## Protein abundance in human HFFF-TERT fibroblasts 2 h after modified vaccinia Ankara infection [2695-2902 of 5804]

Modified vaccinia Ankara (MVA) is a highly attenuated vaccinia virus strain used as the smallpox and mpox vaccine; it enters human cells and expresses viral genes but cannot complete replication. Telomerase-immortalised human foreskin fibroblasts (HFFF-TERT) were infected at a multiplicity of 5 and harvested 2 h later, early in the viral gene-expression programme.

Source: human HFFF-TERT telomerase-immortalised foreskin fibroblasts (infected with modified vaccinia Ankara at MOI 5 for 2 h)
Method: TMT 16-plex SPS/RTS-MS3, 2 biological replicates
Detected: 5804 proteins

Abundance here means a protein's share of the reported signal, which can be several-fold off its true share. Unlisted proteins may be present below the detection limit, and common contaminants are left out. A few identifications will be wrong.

2695. GNB2 – Guanine nucleotide-binding protein G(I)/G(S)/G(T) subunit beta-2 [P62879]  75 ppm
2696. ATG16L1 – Autophagy-related protein 16-1 [Q676U5]  75 ppm
2697. NOP14 – Nucleolar protein 14 [P78316]  75 ppm
2698. MTCL1 – Microtubule cross-linking factor 1 [Q9Y4B5]  75 ppm
2699. PXK – PX domain-containing protein kinase-like protein [Q7Z7A4]  75 ppm
2700. MAIP1 – m-AAA protease-interacting protein 1, mitochondrial [Q8WWC4]  75 ppm
2701. TMOD2 – Tropomodulin-2 [Q9NZR1]  74 ppm
2702. TASOR – Protein TASOR [Q9UK61]  74 ppm
2703. ACOT13 – Acyl-coenzyme A thioesterase 13 [Q9NPJ3]  74 ppm
2704. CPSF2 – Cleavage and polyadenylation specificity factor subunit 2 [Q9P2I0]  74 ppm
2705. HSPA12A – Heat shock 70 kDa protein 12A [O43301]  74 ppm
2706. TOR1B – Torsin-1B [O14657]  74 ppm
2707. RASA3 – Ras GTPase-activating protein 3 [Q14644]  74 ppm
2708. TP53I3 – Quinone oxidoreductase PIG3 [Q53FA7]  74 ppm
2709. HTT – Huntingtin [P42858]  74 ppm
2710. SLC38A2 – Sodium-coupled neutral amino acid symporter 2 [Q96QD8]  74 ppm
2711. RFC2 – Replication factor C subunit 2 [P35250]  74 ppm
2712. FANCI – Fanconi anemia group I protein [Q9NVI1]  74 ppm
2713. NVL – Nuclear valosin-containing protein-like [O15381]  74 ppm
2714. OAS3 – 2'-5'-oligoadenylate synthase 3 [Q9Y6K5]  74 ppm
2715. SAMM50 – Sorting and assembly machinery component 50 homolog [Q9Y512]  74 ppm
2716. CTSC – Dipeptidyl peptidase 1 [P53634]  74 ppm
2717. PIBF1 – Progesterone-induced-blocking factor 1 [Q8WXW3]  74 ppm
2718. BRK1 – Protein BRICK1 [Q8WUW1]  74 ppm
2719. BRAF – Serine/threonine-protein kinase B-raf [P15056]  74 ppm
2720. WASF2 – Actin-binding protein WASF2 [Q9Y6W5]  73 ppm
2721. CRYBG3 – Very large A-kinase anchor protein [Q68DQ2]  73 ppm
2722. STX12 – Syntaxin-12 [Q86Y82]  73 ppm
2723. PRKCD – Protein kinase C delta type [Q05655]  73 ppm
2724. STXBP5 – Syntaxin-binding protein 5 [Q5T5C0]  73 ppm
2725. CSNK2A2 – Casein kinase II subunit alpha' [P19784]  73 ppm
2726. PPP4R3A – Serine/threonine-protein phosphatase 4 regulatory subunit 3A [Q6IN85]  73 ppm
2727. FCHO2 – F-BAR domain only protein 2 [Q0JRZ9]  73 ppm
2728. INTS6 – Integrator complex subunit 6 [Q9UL03]  73 ppm
2729. ZNRD2 – Protein ZNRD2 [O60232]  73 ppm
2730. LYPLA2 – Acyl-protein thioesterase 2 [O95372]  73 ppm
2731. RAF1 – RAF proto-oncogene serine/threonine-protein kinase [P04049]  73 ppm
2732. MRPS25 – Small ribosomal subunit protein mS25 [P82663]  73 ppm
2733. PCNT – Pericentrin [O95613]  73 ppm
2734. POLD2 – DNA polymerase delta subunit 2 [P49005]  73 ppm
2735. NCSTN – Nicastrin [Q92542]  73 ppm
2736. EMC7 – Endoplasmic reticulum membrane protein complex subunit 7 [Q9NPA0]  72 ppm
2737. SMARCE1 – SWI/SNF-related matrix-associated actin-dependent regulator of chromatin subfamily E member 1 [Q969G3]  72 ppm
2738. ITSN2 – Intersectin-2 [Q9NZM3]  72 ppm
2739. TBC1D8B – TBC1 domain family member 8B [Q0IIM8]  72 ppm
2740. OCRL – Inositol polyphosphate 5-phosphatase OCRL [Q01968]  72 ppm
2741. SORBS3 – Vinexin [O60504]  72 ppm
2742. HSD17B11 – Estradiol 17-beta-dehydrogenase 11 [Q8NBQ5]  72 ppm
2743. KIF2C – Kinesin-like protein KIF2C [Q99661]  72 ppm
2744. NUP43 – Nucleoporin Nup43 [Q8NFH3]  72 ppm
2745. CLPB – Mitochondrial disaggregase [Q9H078]  72 ppm
2746. DNM1 – Dynamin-1 [Q05193]  72 ppm
2747. CCDC50 – Coiled-coil domain-containing protein 50 [Q8IVM0]  72 ppm
2748. NOP53 – Ribosome biogenesis protein NOP53 [Q9NZM5]  72 ppm
2749. CLPX – ATP-dependent clpX-like chaperone, mitochondrial [O76031]  72 ppm
2750. RAB5A – Ras-related protein Rab-5A [P20339]  72 ppm
2751. SHCBP1 – SHC SH2 domain-binding protein 1 [Q8NEM2]  72 ppm
2752. AGPAT3 – 1-acyl-sn-glycerol-3-phosphate acyltransferase gamma [Q9NRZ7]  72 ppm
2753. SFSWAP – Splicing factor, suppressor of white-apricot homolog [Q12872]  72 ppm
2754. ASCC1 – Activating signal cointegrator 1 complex subunit 1 [Q8N9N2]  72 ppm
2755. PPP2R3A – Serine/threonine-protein phosphatase 2A regulatory subunit B'' subunit alpha [Q06190]  72 ppm
2756. AAMP – Angio-associated migratory cell protein [Q13685]  72 ppm
2757. MMAB – Corrinoid adenosyltransferase MMAB [Q96EY8]  72 ppm
2758. SLIRP – SRA stem-loop-interacting RNA-binding protein, mitochondrial [Q9GZT3]  72 ppm
2759. CNPY2 – Protein canopy homolog 2 [Q9Y2B0]  72 ppm
2760. RABGEF1 – Rab5 GDP/GTP exchange factor [Q9UJ41]  72 ppm
2761. CASP7 – Caspase-7 [P55210]  72 ppm
2762. RAB29 – Ras-related protein Rab-7L1 [O14966]  71 ppm
2763. UPP1 – Uridine phosphorylase 1 [Q16831]  71 ppm
2764. ITCH – E3 ubiquitin-protein ligase Itchy homolog [Q96J02]  71 ppm
2765. EIF2B2 – Translation initiation factor eIF2B subunit beta [P49770]  71 ppm
2766. ORC3 – Origin recognition complex subunit 3 [Q9UBD5]  71 ppm
2767. LARP6 – La-related protein 6 [Q9BRS8]  71 ppm
2768. RPS27 – Small ribosomal subunit protein eS27 [P42677]  71 ppm
2769. CREBBP – CREB-binding protein [Q92793]  71 ppm
2770. TRIM47 – E3 ubiquitin-protein ligase TRIM47 [Q96LD4]  71 ppm
2771. ZCCHC8 – Zinc finger CCHC domain-containing protein 8 [Q6NZY4]  71 ppm
2772. CHMP7 – Charged multivesicular body protein 7 [Q8WUX9]  71 ppm
2773. POLA2 – DNA polymerase alpha subunit B [Q14181]  71 ppm
2774. GADD45GIP1 – Large ribosomal subunit protein mL64 [Q8TAE8]  71 ppm
2775. KDM1B – Lysine-specific histone demethylase 2 [Q8NB78]  71 ppm
2776. CNPY3 – Protein canopy homolog 3 [Q9BT09]  71 ppm
2777. TAB1 – TGF-beta-activated kinase 1 and MAP3K7-binding protein 1 [Q15750]  71 ppm
2778. OPG046 – Deoxyuridine 5'-triphosphate nucleotidohydrolase [Q76RE7] from Vaccinia virus  71 ppm
2779. GALK2 – N-acetylgalactosamine kinase [Q01415]  71 ppm
2780. MORC2 – ATPase MORC2 [Q9Y6X9]  71 ppm
2781. HSBP1 – Heat shock factor-binding protein 1 [O75506]  71 ppm
2782. HNRNPLL – Heterogeneous nuclear ribonucleoprotein L-like [Q8WVV9]  71 ppm
2783. ACOX1 – Peroxisomal acyl-coenzyme A oxidase 1 [Q15067]  70 ppm
2784. MRPL15 – Large ribosomal subunit protein uL15m [Q9P015]  70 ppm
2785. EIF2B3 – Translation initiation factor eIF2B subunit gamma [Q9NR50]  70 ppm
2786. ADAMTS1 – A disintegrin and metalloproteinase with thrombospondin motifs 1 [Q9UHI8]  70 ppm
2787. TBC1D10A – TBC1 domain family member 10A [Q9BXI6]  70 ppm
2788. RUFY2 – RUN and FYVE domain-containing protein 2 [Q8WXA3]  70 ppm
2789. KIF20B – Kinesin-like protein KIF20B [Q96Q89]  70 ppm
2790. VPS36 – Vacuolar protein-sorting-associated protein 36 [Q86VN1]  70 ppm
2791. XRN1 – 5'-3' exoribonuclease 1 [Q8IZH2]  70 ppm
2792. GALNT7 – N-acetylgalactosaminyltransferase 7 [Q86SF2]  70 ppm
2793. NDUFAF2 – NADH dehydrogenase [ubiquinone] 1 alpha subcomplex assembly factor 2 [Q8N183]  70 ppm
2794. XPC – DNA repair protein complementing XP-C cells [Q01831]  70 ppm
2795. PTMA – Prothymosin alpha [P06454]  70 ppm
2796. DCPS – m7GpppX diphosphatase [Q96C86]  70 ppm
2797. GAR1 – H/ACA ribonucleoprotein complex subunit 1 [Q9NY12]  70 ppm
2798. GOLM2 – Protein GOLM2 [Q6P4E1]  70 ppm
2799. RAPH1 – Ras-associated and pleckstrin homology domains-containing protein 1 [Q70E73]  70 ppm
2800. CYP51A1 – Lanosterol 14-alpha demethylase [Q16850]  70 ppm
2801. TICAM2 – TIR domain-containing adapter molecule 2 [Q86XR7]  70 ppm
2802. MASP1 – Mannan-binding lectin serine protease 1 [P48740]  70 ppm
2803. DBT – Lipoamide acyltransferase component of branched-chain alpha-keto acid dehydrogenase complex, mitochondrial [P11182]  70 ppm
2804. MECP2 – Methyl-CpG-binding protein 2 [P51608]  70 ppm
2805. WDR82 – WD repeat-containing protein 82 [Q6UXN9]  70 ppm
2806. UGGT2 – UDP-glucose:glycoprotein glucosyltransferase 2 [Q9NYU1]  70 ppm
2807. MALT1 – Mucosa-associated lymphoid tissue lymphoma translocation protein 1 [Q9UDY8]  70 ppm
2808. RNASEH2A – Ribonuclease H2 subunit A [O75792]  70 ppm
2809. UBE2H – Ubiquitin-conjugating enzyme E2 H [P62256]  69 ppm
2810. ARHGEF6 – Rho guanine nucleotide exchange factor 6 [Q15052]  69 ppm
2811. ARHGEF10 – Rho guanine nucleotide exchange factor 10 [O15013]  69 ppm
2812. PGP – Glycerol-3-phosphate phosphatase [A6NDG6]  69 ppm
2813. TBC1D10B – TBC1 domain family member 10B [Q4KMP7]  69 ppm
2814. SNAP23 – Synaptosomal-associated protein 23 [O00161]  69 ppm
2815. NECAP2 – Adaptin ear-binding coat-associated protein 2 [Q9NVZ3]  69 ppm
2816. PML – Protein PML [P29590]  69 ppm
2817. CETN2 – Centrin-2 [P41208]  69 ppm
2818. ZYG11B – Protein zyg-11 homolog B [Q9C0D3]  69 ppm
2819. TMED4 – Transmembrane emp24 domain-containing protein 4 [Q7Z7H5]  69 ppm
2820. DIS3L2 – DIS3-like exonuclease 2 [Q8IYB7]  69 ppm
2821. MRPL9 – Large ribosomal subunit protein bL9m [Q9BYD2]  69 ppm
2822. MRPL58 – Large ribosomal subunit protein mL62 [Q14197]  69 ppm
2823. DDX50 – ATP-dependent RNA helicase DDX50 [Q9BQ39]  69 ppm
2824. DAGLB – Diacylglycerol lipase-beta [Q8NCG7]  69 ppm
2825. EHBP1L1 – EH domain-binding protein 1-like protein 1 [Q8N3D4]  69 ppm
2826. ALG5 – Dolichyl-phosphate beta-glucosyltransferase [Q9Y673]  69 ppm
2827. VRK2 – Serine/threonine-protein kinase VRK2 [Q86Y07]  69 ppm
2828. BUD31 – Protein BUD31 homolog [P41223]  69 ppm
2829. RER1 – Protein RER1 [O15258]  69 ppm
2830. CXorf38 – Uncharacterized protein CXorf38 [Q8TB03]  69 ppm
2831. RRP15 – RRP15-like protein [Q9Y3B9]  68 ppm
2832. GNL3L – Guanine nucleotide-binding protein-like 3-like protein [Q9NVN8]  68 ppm
2833. RWDD1 – RWD domain-containing protein 1 [Q9H446]  68 ppm
2834. ERI3 – ERI1 exoribonuclease 3 [O43414]  68 ppm
2835. AGO4 – Protein argonaute-4 [Q9HCK5]  68 ppm
2836. CLASP2 – CLIP-associating protein 2 [O75122]  68 ppm
2837. PAK1IP1 – p21-activated protein kinase-interacting protein 1 [Q9NWT1]  68 ppm
2838. ARID1B – AT-rich interactive domain-containing protein 1B [Q8NFD5]  68 ppm
2839. MIOS – GATOR2 complex protein MIOS [Q9NXC5]  68 ppm
2840. ATAD1 – Outer mitochondrial transmembrane helix translocase [Q8NBU5]  68 ppm
2841. TOE1 – Target of EGR1 protein 1 [Q96GM8]  68 ppm
2842. VAV2 – Guanine nucleotide exchange factor VAV2 [P52735]  68 ppm
2843. TOMM22 – Mitochondrial import receptor subunit TOM22 homolog [Q9NS69]  68 ppm
2844. LYN – Tyrosine-protein kinase Lyn [P07948]  68 ppm
2845. PON2 – Serum paraoxonase/arylesterase 2 [Q15165]  68 ppm
2846. REXO4 – RNA exonuclease 4 [Q9GZR2]  68 ppm
2847. CDK5RAP2 – CDK5 regulatory subunit-associated protein 2 [Q96SN8]  68 ppm
2848. NUP160 – Nuclear pore complex protein Nup160 [Q12769]  68 ppm
2849. PRPF38A – Pre-mRNA-splicing factor 38A [Q8NAV1]  68 ppm
2850. MRPL3 – Large ribosomal subunit protein uL3m [P09001]  68 ppm
2851. AFG2B – ATPase family gene 2 protein homolog B [Q9BVQ7]  67 ppm
2852. MFGE8 – Lactadherin [Q08431]  67 ppm
2853. PTRH2 – Peptidyl-tRNA hydrolase 2, mitochondrial [Q9Y3E5]  67 ppm
2854. WNK1 – Serine/threonine-protein kinase WNK1 [Q9H4A3]  67 ppm
2855. PRPS1 – Ribose-phosphate pyrophosphokinase 1 [P60891]  67 ppm
2856. MRPL10 – Large ribosomal subunit protein uL10m [Q7Z7H8]  67 ppm
2857. UBXN6 – UBX domain-containing protein 6 [Q9BZV1]  67 ppm
2858. PRKG1 – cGMP-dependent protein kinase 1 [Q13976]  67 ppm
2859. BCAP29 – B-cell receptor-associated protein 29 [Q9UHQ4]  67 ppm
2860. OSBPL1A – Oxysterol-binding protein-related protein 1 [Q9BXW6]  67 ppm
2861. GOLIM4 – Golgi integral membrane protein 4 [O00461]  67 ppm
2862. MRPL17 – Large ribosomal subunit protein bL17m [Q9NRX2]  67 ppm
2863. RBBP6 – E3 ubiquitin-protein ligase RBBP6 [Q7Z6E9]  67 ppm
2864. IMPDH1 – Inosine-5'-monophosphate dehydrogenase 1 [P20839]  67 ppm
2865. CEP55 – Centrosomal protein of 55 kDa [Q53EZ4]  67 ppm
2866. DIP2B – Disco-interacting protein 2 homolog B [Q9P265]  67 ppm
2867. TRAPPC3 – Trafficking protein particle complex subunit 3 [O43617]  67 ppm
2868. APIP – Methylthioribulose-1-phosphate dehydratase [Q96GX9]  67 ppm
2869. WLS – Protein wntless homolog [Q5T9L3]  67 ppm
2870. RFC1 – Replication factor C subunit 1 [P35251]  67 ppm
2871. UBR7 – Putative E3 ubiquitin-protein ligase UBR7 [Q8N806]  67 ppm
2872. COX7A2L – Cytochrome c oxidase subunit 7A2-like, mitochondrial [O14548]  67 ppm
2873. POLDIP3 – Polymerase delta-interacting protein 3 [Q9BY77]  67 ppm
2874. CMTR1 – Cap-specific mRNA (nucleoside-2'-O-)-methyltransferase 1 [Q8N1G2]  67 ppm
2875. OPG084 – RNA helicase NPH-II [O57193] from Vaccinia virus  67 ppm
2876. RAP2B – Ras-related protein Rap-2b [P61225]  67 ppm
2877. MRPS10 – Small ribosomal subunit protein uS10m [P82664]  67 ppm
2878. RSBN1L – Lysine-specific demethylase RSBN1L [Q6PCB5]  66 ppm
2879. EPG5 – Ectopic P granules protein 5 homolog [Q9HCE0]  66 ppm
2880. EIF1B – Eukaryotic translation initiation factor 1b [O60739]  66 ppm
2881. RNPS1 – RNA-binding protein with serine-rich domain 1 [Q15287]  66 ppm
2882. KIFC1 – Kinesin-like protein KIFC1 [Q9BW19]  66 ppm
2883. ACSL1 – Long-chain-fatty-acid--CoA ligase 1 [P33121]  66 ppm
2884. UCHL3 – Ubiquitin carboxyl-terminal hydrolase isozyme L3 [P15374]  66 ppm
2885. YTHDC2 – 3'-5' RNA helicase YTHDC2 [Q9H6S0]  66 ppm
2886. OPG131 – DNA-directed RNA polymerase 19 kDa subunit [Q76ZQ8] from Vaccinia virus  66 ppm
2887. COX7A2 – Cytochrome c oxidase subunit 7A2, mitochondrial [P14406]  66 ppm
2888. EXOSC7 – Exosome complex component RRP42 [Q15024]  66 ppm
2889. CHMP1B – Charged multivesicular body protein 1b [Q7LBR1]  66 ppm
2890. FTH1 – Ferritin heavy chain [P02794]  66 ppm
2891. HPS3 – BLOC-2 complex member HPS3 [Q969F9]  66 ppm
2892. GPSM1 – G-protein-signaling modulator 1 [Q86YR5]  66 ppm
2893. CSNK1E – Casein kinase I isoform epsilon [P49674]  66 ppm
2894. ACY1 – Aminoacylase-1 [Q03154]  66 ppm
2895. HEATR3 – HEAT repeat-containing protein 3 [Q7Z4Q2]  66 ppm
2896. PSMB8 – Proteasome subunit beta type-8 [P28062]  66 ppm
2897. PTDSS2 – Phosphatidylserine synthase 2 [Q9BVG9]  66 ppm
2898. PPWD1 – Peptidylprolyl isomerase domain and WD repeat-containing protein 1 [Q96BP3]  66 ppm
2899. CLUH – Clustered mitochondria protein homolog [O75153]  66 ppm
2900. RHOJ – Rho-related GTP-binding protein RhoJ [Q9H4E5]  66 ppm
2901. NOP9 – Nucleolar protein 9 [Q86U38]  66 ppm
2902. SNX8 – Sorting nexin-8 [Q9Y5X2]  65 ppm